# Equus caballus YAP1 Yes-associated protein 1

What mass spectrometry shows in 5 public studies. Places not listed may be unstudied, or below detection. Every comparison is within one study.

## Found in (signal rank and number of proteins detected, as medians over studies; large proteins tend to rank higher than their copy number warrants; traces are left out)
• uterine fluid: #150 of 360 (1 study)
• myofibroblasts: #1000 of 3200 (1 study)
• left atrium: #1900 of 3100 (3 studies, 1500 to 2700)
• right atrium: #2300 of 3900 (2 studies, 1800 to 2900)
• left ventricle: #2400 of 3600 (2 studies, 1900 to 2900)
• right ventricle: #2900 of 4600 (1 study)